**eftud2, 116 kDa U5 small nuclear ribonucleoprotein component in Xenopus tropicalis**

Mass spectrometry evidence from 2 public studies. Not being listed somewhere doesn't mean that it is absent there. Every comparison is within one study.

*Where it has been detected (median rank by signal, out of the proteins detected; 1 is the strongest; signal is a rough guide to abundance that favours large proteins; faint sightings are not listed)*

- embryo | no. 810 of 1900 (1 study)
- toe tip | no. 1100 of 2300 (1 study)
- toe tip with claw | no. 1200 of 2100 (1 study)
- back skin | no. 1300 of 2100 (1 study)